Proteome of Aspergillus oryzae mycelium expressing mCherry from the amyB promoter, grown on glucose (rows 1–385 of 1926)

Aspergillus oryzae is an edible filamentous fungus used in fermented foods and protein production. In this strain, mCherry is integrated at a neutral genomic locus behind the full-length promoter of the endogenous alpha-amylase gene amyB. That promoter is induced by starch and dextrin and is subject to carbon catabolite repression by glucose. Mycelium was grown in liquid defined medium with glucose as the sole carbon source for 96 h, then lyophilized for proteomics.

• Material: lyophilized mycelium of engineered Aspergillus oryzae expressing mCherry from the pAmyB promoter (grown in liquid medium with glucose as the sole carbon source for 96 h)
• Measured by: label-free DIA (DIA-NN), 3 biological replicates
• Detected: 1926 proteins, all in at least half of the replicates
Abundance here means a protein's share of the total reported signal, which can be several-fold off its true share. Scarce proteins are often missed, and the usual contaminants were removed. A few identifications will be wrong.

gpdA (Glyceraldehyde-3-phosphate dehydrogenase): 3.3%; pgkA (Phosphoglycerate kinase): 1.8%; AO090009000405 (ADP/ATP translocase): 1.8%; tef1 (Elongation factor 1-alpha): 1.7%; AO090010000482 (ATP synthase subunit beta): 1.7%; enoA (Enolase): 1.5%; AO090005000617 (ATP synthase subunit alpha): 1.5%; pdcA (Pyruvate decarboxylase): 1.3%; AO090012000995 (Endoplasmic reticulum chaperone BIP): 1.1%; AO090010000640 (Amino_oxidase domain-containing protein): 1.1%; AO090010000463 (NAD(P)-bd_dom domain-containing protein): 1%; AO090020000450 (eIF-5a domain-containing protein): 1%; hepG (Glyceraldehyde-3-phosphate dehydrogenase B): 0.93%.
AO090102000620 (HATPase_c domain-containing protein): 0.92%; AO090023000702 (Thioredoxin domain-containing protein): 0.88%; amy3/amy1 (Alpha-amylase A type-3): 0.82%; AO090005000438 (malate dehydrogenase): 0.78%; catB (Catalase B): 0.73%; AO090011000838 (DNA, SC011): 0.72%; AO090023000837 (5-methyltetrahydropteroyltriglutamate--homocysteine S-methyltransferase): 0.72%; AO090120000215 (Peptidyl-prolyl cis-trans isomerase): 0.7%; AO090020000403 (Plasma membrane ATPase): 0.69%; AO090020000520 (Transaldolase): 0.68%; AO090003000121 (6-phosphogluconate dehydrogenase, decarboxylating): 0.68%; fbaA (Fructose-bisphosphate aldolase): 0.68%; AO090026000260 (Tr-type G domain-containing protein): 0.67%.
AO090102000558 (Nucleoside diphosphate kinase): 0.66%; AO090005001556 (Pyruvate kinase): 0.65%; AO090038000417 (Adenosylhomocysteinase): 0.64%; AO090012000526 (Transketolase): 0.63%; AO090120000112 (Peroxiredoxin): 0.62%; AO090009000634 (PKS_ER domain-containing protein): 0.61%; htb1 (Histone H2B): 0.57%; hhfA (Histone H4): 0.57%; AO090023000923 (Glutamate dehydrogenase): 0.52%; AO090102000107 (DNA, SC102): 0.5%; AO090038000357 (S-adenosylmethionine synthase): 0.49%; AO090023000801 (Pyruvate carboxylase): 0.47%; AO090023000205 (ATP citrate synthase): 0.47%.
sodB (Superoxide dismutase [Mn], mitochondrial): 0.47%; AO090023000206 (CoA_binding domain-containing protein): 0.46%; AO090102000502 (Ribos_L4_asso_C domain-containing protein): 0.46%; AO090102000627 (Citrate synthase): 0.45%; AO090023000467 (Aldedh domain-containing protein): 0.43%; AO090005000428 (Elongation factor 3): 0.43%; benA56 (Tubulin beta chain): 0.43%; AO090124000084 (PKS_AT domain-containing protein): 0.42%; AO090003000772 (DNA, SC010): 0.42%; AO090124000083 (Carrier domain-containing protein): 0.41%; AO090009000457 (PH domain-containing protein): 0.41%; AO090003000415 (Aconitate hydratase, mitochondrial): 0.4%; AO090005000026 (DNA, SC005): 0.39%.
AO090005000840 (Tubulin alpha chain): 0.39%; AO090020000297 (S4 RNA-binding domain-containing protein): 0.38%; AO090038000558 (UTP--glucose-1-phosphate uridylyltransferase): 0.37%; AO090011000486 (Dihydrolipoyl dehydrogenase): 0.37%; AO090011000764 (DNA, SC011): 0.35%; AO090023000895 (DNA, SC023): 0.35%; AO090005001601 (DNA, SC005): 0.34%; pgiA (Glucose-6-phosphate isomerase): 0.32%; AO090005001192 (DNA, SC005): 0.32%; AO090701000065 (Actin, gamma): 0.3%; rps1 (Small ribosomal subunit protein eS1): 0.29%; AO090038000295 (DNA, SC038): 0.29%; AO090103000007 (Endoplasmic reticulum chaperone BIP): 0.29%.
AO090010000202 (DNA, SC010): 0.28%; AO090005001300 (2,3-bisphosphoglycerate-independent phosphoglycerate mutase): 0.28%; AO090010000223 (S5 DRBM domain-containing protein): 0.28%; AO090009000377 (KH type-2 domain-containing protein): 0.27%; AO090005000599 (Cysteine proteinase 1, mitochondrial): 0.27%; AO090012000436 (mitochondrial processing peptidase): 0.27%; AO090005001302 (Serine hydroxymethyltransferase): 0.26%; tpiA (Triosephosphate isomerase): 0.26%; AO090005000265 (Ribosomal_S13_N domain-containing protein): 0.26%; tif1 (ATP-dependent RNA helicase eIF4A): 0.25%; AO090120000257 (14_3_3 domain-containing protein): 0.24%; AO090005000697 (Peptidase_S9 domain-containing protein): 0.24%; AO090003001045 (Aldo_ket_red domain-containing protein): 0.23%.
pgmA (Phosphoglucomutase): 0.23%; AO090003000693 (Peptidase A1 domain-containing protein): 0.23%; AO090005000436 (Acetyltransferase component of pyruvate dehydrogenase complex): 0.22%; AO090701000089 (DNA, SC111): 0.22%; AO090038000287 (Elongation factor 1-beta): 0.22%; AO090701000013 (malate dehydrogenase): 0.21%; AO090003000003 (glutamine--fructose-6-phosphate transaminase (isomerizing)): 0.21%; AO090011000638 (Iron-sulfur cluster biogenesis chaperone, mitochondrial): 0.21%; hhtA (Histone H3): 0.21%; AO090026000283 (Vacuolar proton pump subunit B): 0.21%; AO090038000584 (Rieske domain-containing protein): 0.21%; AO090003001171 (Aminotran_1_2 domain-containing protein): 0.21%; AO090011000774 (Ribosomal_L16 domain-containing protein): 0.21%.
AO090003000917 (40S ribosomal protein S8): 0.21%; AO090012000417 (Tubulin alpha chain): 0.21%; AO090009000617 (PfkB domain-containing protein): 0.21%; AO090011000954 (Ribosomal_L18e/L15P domain-containing protein): 0.2%; AO090701000046 (Formate dehydrogenase): 0.2%; hta1 (Histone H2A): 0.2%; AO090011000338 (DNA, SC011): 0.2%; AO090011000202 (Nitric oxide dioxygenase): 0.2%; AO090012000613 (Ribosomal_L18_c domain-containing protein): 0.2%; AO090011000590 (DNA, SC011): 0.2%; AO090020000517 (DNA, SC020): 0.2%; AO090005000871 (CVNH domain-containing protein): 0.2%; AO090023000905 (DNA, SC023): 0.2%.
AO090005000939 (HRXXH domain-containing protein): 0.19%; AO090003000257 (Endoplasmic reticulum chaperone BIP): 0.19%; AO090003000422 (Ribosomal_L7Ae domain-containing protein): 0.19%; AO090701000221 (DNA, SC111): 0.19%; AO090011000596 (DNA, SC011): 0.19%; AO090023000798 (DNA, SC023): 0.19%; AO090026000372 (ATP synthase subunit 5, mitochondrial): 0.19%; AO090103000331 (DNA, SC103): 0.19%; AO090701000220 (Carboxypeptidase): 0.19%; AO090026000458 (Large ribosomal subunit protein uL3): 0.19%; AO090011000367 (Large ribosomal subunit protein uL22): 0.18%; AO090020000032 (Ribosomal_L18e/L15P domain-containing protein): 0.18%; AO090011000336 (Rhodanese domain-containing protein): 0.18%.
AO090023000645 (Aminopeptidase): 0.18%; AO090701000557 (Ketol-acid reductoisomerase, mitochondrial): 0.18%; AO090003001046 (DNA, SC003): 0.18%; AO090009000264 (WD_REPEATS_REGION domain-containing protein): 0.17%; AO090102000360 (NMT1 domain-containing protein): 0.17%; AO090003000872 (60S ribosomal protein L20): 0.16%; AO090023000802 (Clathrin heavy chain): 0.16%; pdiA (Protein disulfide-isomerase): 0.16%; AO090003000805 (60S acidic ribosomal protein P0): 0.16%; AO090001000412 (DNA, SC001): 0.16%; AO090124000079 (Pyruvate dehydrogenase E1 component subunit beta): 0.16%; AO090206000047 (60S ribosomal protein L13): 0.16%; AO090005000377 (Septin-type G domain-containing protein): 0.16%.
AO090003001112 (Acetyl-coenzyme A synthetase): 0.16%; AO090102000625 (Cytochrome b-c1 complex subunit 2, mitochondrial): 0.16%; AO090005001467 (DNA, SC005): 0.15%; AO090009000485 (DNA, SC009): 0.15%; AO090005001437 (inorganic diphosphatase): 0.15%; AO090005001225 (Ribosomal_S7 domain-containing protein): 0.15%; AO090009000708 (DNA, SC009): 0.15%; AO090005001646 (glycerol-3-phosphate dehydrogenase): 0.15%; AO090003000053 (14_3_3 domain-containing protein): 0.15%; AO090005001405 (C-1-tetrahydrofolate synthase, cytoplasmic): 0.15%; AO090003001055 (Transket_pyr domain-containing protein): 0.15%; AO090102000349 (V-type proton ATPase catalytic subunit A): 0.15%; rps0 (Small ribosomal subunit protein uS2): 0.15%.
AO090012000988 (Glutamine amidotransferase type-2 domain-containing protein): 0.15%; AO090001000327 (Elongation factor Tu): 0.15%; AO090012000624 (Rieske domain-containing protein): 0.15%; AO090011000951 (Fimbrin): 0.15%; AO090026000537 (Rab GDP dissociation inhibitor): 0.15%; AO090020000415 (Succinate dehydrogenase [ubiquinone] flavoprotein subunit, mitochondrial): 0.15%; AO090012000287 (DNA, SC012): 0.14%; cpaO (Beta-cyclopiazonate dehydrogenase): 0.14%; AO090009000269 (Glutamine synthetase): 0.14%; AO090005001132 (DNA, SC005): 0.14%; AO090005001642 (Septin-type G domain-containing protein): 0.14%; AO090005000604 (ATP synthase subunit 4): 0.14%; AO090009000281 (Tubulin beta chain): 0.14%.
AO090001000413 (60S ribosomal protein L27): 0.14%; AO090003001132 (40S ribosomal protein S6): 0.14%; AO090011000490 (Ribosomal_S10 domain-containing protein): 0.14%; AO090012000629 (Isocitrate dehydrogenase): 0.13%; AO090001000710 (Phosphotransferase): 0.13%; AO090102000645 (NADH-ubiquinone oxidoreductase 78 kDa subunit, mitochondrial): 0.13%; AO090010000752 (CobW C-terminal domain-containing protein): 0.13%; AO090113000129 (DNA, SC113): 0.13%; AO090023000654 (Peroxidase): 0.13%; AO090005001059 (40S ribosomal protein S25): 0.13%; AO090009000412 (DNA, SC009): 0.13%; AO090003000071 (DNA, SC003): 0.13%; AO090102000511 (Septin-type G domain-containing protein): 0.13%.
AO090701000526 (DNA, SC111): 0.13%; AO090701000284 (DNA, SC111): 0.13%; AO090003000618 (40S ribosomal protein S7): 0.12%; AO090012000601 (Alpha-1,4 glucan phosphorylase): 0.12%; AO090206000040 (Succinate--CoA ligase): 0.12%; AO090005000940 (DNA, SC005): 0.12%; AO090038000595 (UDP-N-acetylglucosamine diphosphorylase): 0.12%; AO090009000149 (Peroxiredoxin): 0.12%; AO090005000812 (Flavodoxin-like domain-containing protein): 0.12%; AO090005000592 (Cytochrome b5 heme-binding domain-containing protein): 0.12%; AO090701000168 (ATP synthase subunit d, mitochondrial): 0.12%; AO090011000901 (Ribosomal protein L19): 0.12%; AO090103000136 (Peptidylprolyl isomerase): 0.12%.
AO090005000761 (DNA, SC005): 0.12%; AO090023000264 (Aldo_ket_red domain-containing protein): 0.12%; met3 (Sulfate adenylyltransferase): 0.12%; AO090011000630 (Carbamoyl phosphate synthase arginine-specific large chain, mitochondrial): 0.11%; sfh5 (Phosphatidylinositol transfer protein sfh5): 0.11%; AO090102000626 (DNA, SC102): 0.11%; AO090120000249 (DNA, SC113): 0.11%; AO090701000554 (SHSP domain-containing protein): 0.11%; AO090023000140 (Pyr_redox_2 domain-containing protein): 0.11%; AO090023000483 (Pyrimidine-specific carbamoyl phosphate synthase-aspartate carbamoyl transferase): 0.11%; AO090011000876 (Malic enzyme): 0.11%; AO090023000806 (MGS domain-containing protein): 0.11%; pfkA (ATP-dependent 6-phosphofructokinase 1): 0.11%.
AO090020000015 (M20_dimer domain-containing protein): 0.11%; AO090005001404 (Isocitrate dehydrogenase): 0.11%; cpyA (Carboxypeptidase Y homolog A): 0.11%; AO090009000698 (Ribosomal_L23eN domain-containing protein): 0.1%; AO090020000313 (S4 RNA-binding domain-containing protein): 0.1%; AO090005000456 (Acyl-CoA desaturase): 0.1%; AO090023000021 (Methyltransf_11 domain-containing protein): 0.1%; AO090005001491 (GST N-terminal domain-containing protein): 0.1%; AO090012000948 (Pyruvate dehydrogenase E1 component subunit alpha): 0.1%; AO090120000131 (DNA, SC113): 0.1%; AO090038000451 (Obg-like ATPase 1): 0.1%; AO090026000524 (3-isopropylmalate dehydratase): 0.1%; AO090012000505 (Isoleucine--tRNA ligase, cytoplasmic): 0.099%.
AO090102000226 (DNA, SC102): 0.098%; AO090701000685 (SE domain-containing protein): 0.098%; AO090701000725 (SOR_SNZ domain-containing protein): 0.098%; AO090003000895 (Ribosomal protein L15): 0.097%; AO090005000583 (DNA, SC005): 0.097%; AO090038000249 (Ribosomal protein): 0.097%; AO090011000588 (Uricase): 0.096%; AO090011000790 (PHB domain-containing protein): 0.096%; AO090005000690 (Carrier domain-containing protein): 0.095%; eglC (Probable glucan endo-1,3-beta-glucosidase eglC): 0.094%; AO090012000676 (Peroxiredoxin): 0.094%; AO090010000441 (DNA, SC010): 0.093%; AO090003000454 (GTP-binding nuclear protein): 0.092%.
AO090005000749 (ATP synthase subunit gamma): 0.092%; AO090011000230 (Mannitol 2-dehydrogenase): 0.091%; AO090005000274 (Mitochondrial aspartate-glutamate transporter AGC1): 0.089%; AO090005000737 (DNA, SC005): 0.089%; AO090102000142 (Peptidase_M24 domain-containing protein): 0.089%; AO090012000776 (GLTP domain-containing protein): 0.088%; AO090005000104 (sphingolipid C(9)-methyltransferase): 0.088%; AO090012000577 (DNA, SC012): 0.088%; AO090012000248 (UBA_e1_C domain-containing protein): 0.088%; AO090038000254 (ADP-ribosylation factor): 0.088%; AO090020000522 (Probable endonuclease LCL3): 0.085%; AO090005001209 (DNA, SC005): 0.085%; AO090701000543 (KOW domain-containing protein): 0.085%.
AO090012000855 (DNA, SC012): 0.084%; AO090103000012 (acetyl-CoA C-acetyltransferase): 0.084%; AO090003001090 (V-type proton ATPase subunit a): 0.084%; AO090011000875 (DNA, SC011): 0.084%; AO090026000404 (Carn_acyltransf domain-containing protein): 0.084%; AO090009000379 (DNA, SC009): 0.083%; egd2 (Nascent polypeptide-associated complex subunit alpha): 0.082%; AO090023000395 (Argininosuccinate synthase): 0.082%; AO090026000708 (Thioredoxin): 0.082%; AO090038000399 (Translation initiation factor RLI1): 0.081%; mpdA (Mannitol-1-phosphate 5-dehydrogenase): 0.081%; AO090120000204 (Septin-type G domain-containing protein): 0.081%; thiA (Thiamine thiazole synthase): 0.081%.
AO090005000888 (Cytochrome c domain-containing protein): 0.08%; ALA1 (Alanine--tRNA ligase): 0.08%; AO090009000644 (Succinate--CoA ligase): 0.08%; AO090038000465 (DSBA domain-containing protein): 0.08%; AO090003000205 (sterol 14alpha-demethylase): 0.08%; AO090003000729 (Saccharopine dehydrogenase): 0.079%; act1 (Actin): 0.079%; AO090005000639 (Beta-hexosaminidase): 0.079%; AO090102000564 (Pyr_redox_2 domain-containing protein): 0.079%; mcr1 (NADH-cytochrome b5 reductase 2): 0.078%; AO090003000008 (Isocitrate dehydrogenase): 0.078%; AO090001000635 (1,3-beta-glucanosyltransferase): 0.077%; AO090026000229 (Complex1_49kDa domain-containing protein): 0.077%.
AO090701000014 (Ribosomal_L28e domain-containing protein): 0.076%; AO090701000749 (DNA, SC111): 0.075%; AO090005001419 (RRM domain-containing protein): 0.074%; AO090120000329 (DNA, SC113): 0.073%; AO090102000638 (DNA, SC206): 0.072%; AO090001000553 (Complex1_30kDa domain-containing protein): 0.072%; AO090102000566 (glutamate--tRNA ligase): 0.072%; AO090102000599 (DNA, SC102): 0.072%; AO090009000672 (AA_TRNA_LIGASE_II domain-containing protein): 0.072%; prt1 (Eukaryotic translation initiation factor 3 subunit B): 0.072%; AO090005001561 (Iso_dh domain-containing protein): 0.072%; AO090003000831 (FAD_binding_2 domain-containing protein): 0.072%; gbeA (1,4-alpha-glucan-branching enzyme): 0.071%.
AO090001000546 (S-methyl-5'-thioadenosine phosphorylase): 0.071%; AO090011000642 (AMP-binding domain-containing protein): 0.071%; AO090003000270 (Cytochrome b5 heme-binding domain-containing protein): 0.071%; AO090102000639 (Aminopeptidase): 0.07%; AO090026000140 (arginine--tRNA ligase): 0.07%; AO090026000544 (DNA, SC026): 0.07%; AO090005001077 (DNA, SC005): 0.07%; AO090701000751 (Aldo_ket_red domain-containing protein): 0.069%; AO090038000274 (Endopolyphosphatase): 0.069%; AO090003000186 (Lysine--tRNA ligase): 0.068%; AO090102000246 (uracil phosphoribosyltransferase): 0.068%; AO090003001296 (DNA, SC003): 0.068%; AO090012000998 (coproporphyrinogen oxidase): 0.067%.
AO090005000996 (Translationally-controlled tumor protein homolog): 0.067%; AO090020000298 (DNA, SC020): 0.067%; AO090038000110 (DNA, SC038): 0.067%; AO090011000633 (RRM domain-containing protein): 0.067%; AO090011000775 (Ribosomal_L7Ae domain-containing protein): 0.066%; AO090005001354 (Coatomer subunit alpha): 0.066%; AO090012000210 (tRNA-binding domain-containing protein): 0.066%; AO090102000559 (alpha-glucosidase): 0.066%; AO090003000400 (DNA, SC003): 0.065%; AO090005000667 (valine--tRNA ligase): 0.065%; AO090003000383 (S10_plectin domain-containing protein): 0.065%; dbp5 (ATP-dependent RNA helicase dbp5): 0.064%; AO090001000429 (Phosphoacetylglucosamine mutase): 0.063%.
AO090003001047 (Peptidyl-prolyl cis-trans isomerase): 0.063%; sub2 (ATP-dependent RNA helicase sub2): 0.062%; pab1 (Polyadenylate-binding protein, cytoplasmic and nuclear): 0.062%; AO090010000644 (Peptidase A1 domain-containing protein): 0.062%; AO090020000497 (DNA, SC020): 0.062%; AO090120000091 (DNA, SC113): 0.062%; AO090003000150 (DNA, SC003): 0.061%; AO090038000592 (40S ribosomal protein S24): 0.061%; AO090026000603 (AA_TRNA_LIGASE_II domain-containing protein): 0.061%; AO090003000376 (leucine--tRNA ligase): 0.061%; nip1 (Eukaryotic translation initiation factor 3 subunit C): 0.061%; AO090672000005 (Oxidored_q6 domain-containing protein): 0.06%; sar1 (Small COPII coat GTPase sar1): 0.06%.
AO090120000224 (Inosine-5'-monophosphate dehydrogenase): 0.06%; AO090010000579 (Formate dehydrogenase): 0.06%; AO090009000712 (AA_TRNA_LIGASE_II domain-containing protein): 0.059%; AO090023000862 (Diphosphomevalonate decarboxylase): 0.059%; btgE (Probable beta-glucosidase btgE): 0.059%; AO090026000772 (CVNH domain-containing protein): 0.058%; AO090020000414 (AAA domain-containing protein): 0.058%; AO090003001087 (Aha1_N domain-containing protein): 0.058%; glaA (Glucoamylase): 0.058%; tif32 (Eukaryotic translation initiation factor 3 subunit A): 0.058%; AO090005000739 (Glutathione peroxidase): 0.057%; AO090120000280 (Alkaline phosphatase): 0.057%; AO090020000084 (PCI domain-containing protein): 0.057%.
AO090012000528 (PABS domain-containing protein): 0.057%; AO090038000471 (DNA, SC038): 0.057%; AO090038000352 (V-type proton ATPase subunit H): 0.056%; AO090701000597 (glutamine--tRNA ligase): 0.056%; AO090005001150 (Adenylosuccinate synthetase): 0.056%; ded1 (ATP-dependent RNA helicase ded1): 0.056%; AO090103000342 (Glutamate decarboxylase): 0.055%; AO090026000254 (Protein-serine/threonine kinase): 0.055%; AO090102000339 (Acyl-CoA desaturase): 0.055%; AO090020000087 (DNA, SC020): 0.055%; AO090011000513 (DNA, SC011): 0.055%; AO090012000926 (Aminotran_5 domain-containing protein): 0.055%; AO090009000334 (DNA, SC009): 0.055%.
AO090103000108 (DNA, SC103): 0.055%; AO090012000434 (rRNA 2'-O-methyltransferase fibrillarin): 0.055%; gua1 (GMP synthase [glutamine-hydrolyzing]): 0.054%; ampp (Probable Xaa-Pro aminopeptidase P): 0.054%; AO090011000679 (Aspartate aminotransferase): 0.054%; AO090023000830 (60S ribosomal protein L36): 0.054%; adk1 (Adenylate kinase): 0.054%; AO090005000416 (DNA, SC005): 0.053%; AO090010000480 (ADF-H domain-containing protein): 0.053%; AO090023000765 (DNA, SC023): 0.053%; lacA (Beta-galactosidase A): 0.053%; AO090003001317 (DNA, SC003): 0.053%; cprA (NADPH--cytochrome P450 reductase): 0.053%.
AO090020000540 (DNA, SC020): 0.052%; AO090003000721 (Homoserine dehydrogenase): 0.052%; AO090010000475 (Cytochrome b-c1 complex subunit Rieske, mitochondrial): 0.052%; AO090003000004 (6,7-dimethyl-8-ribityllumazine synthase): 0.051%; AO090120000109 (Phosphotransferase): 0.051%; AO090003000938 (Eukaryotic translation initiation factor 5A): 0.05%; AO090012000533 (PHB domain-containing protein): 0.05%; int6 (Eukaryotic translation initiation factor 3 subunit E): 0.05%; AO090026000651 (Cytochrome c oxidase subunit 4, mitochondrial): 0.05%; AO090003000636 (HABP4_PAI-RBP1 domain-containing protein): 0.05%; AO090003001062 (Superoxide dismutase): 0.05%; AO090701000730 (Plug_translocon domain-containing protein): 0.05%; AO090026000450 (Adenylosuccinate lyase): 0.05%.
AO090005000825 (Arp2/3 complex 34 kDa subunit): 0.049%; AO090701000225 (ETF domain-containing protein): 0.049%; AO090206000022 (AAA domain-containing protein): 0.049%; AO090102000361 (Glycogen [starch] synthase): 0.049%; AO090010000481 (Cytochrome c oxidase polypeptide V): 0.048%; AO090002_m0350 (Cytochrome c oxidase subunit 2): 0.048%; AO090005001590 (Eukaryotic translation initiation factor 3 subunit F): 0.048%; AO090001000358 (Pyr_redox_2 domain-containing protein): 0.048%; AO090003000611 (3-hydroxy-3-methylglutaryl coenzyme A synthase): 0.048%; AO090005000538 (DNA, SC005): 0.048%; AO090012001005 (MPN domain-containing protein): 0.047%; AO090023000817 (Tr-type G domain-containing protein): 0.047%; AO090001000482 (Importin N-terminal domain-containing protein): 0.047%.
AO090026000656 (DNA, SC026): 0.047%; AO090012000189 (Importin subunit alpha): 0.047%; AO090003000534 (cAMP-dependent protein kinase regulatory subunit): 0.047%; pltp (Phosphatidylglycerol/phosphatidylinositol transfer protein): 0.047%; HTZ1 (Histone H2A.Z): 0.047%; AO090001000626 (DUF2433 domain-containing protein): 0.047%; AO090026000726 (DNA, SC026): 0.047%; AO090003001086 (Saccharopine dehydrogenase [NADP(+), L-glutamate-forming]): 0.047%.

Glycolytic enzymes such as glyceraldehyde-3-phosphate dehydrogenase, phosphoglycerate kinase and enolase lead the list, along with mitochondrial ATP synthase and the ADP/ATP translocase, as expected for mycelium growing on glucose. mCherry is present but ranks below these, consistent with a starch-inducible promoter under glucose repression. Native alpha-amylase is still detected at a similar level.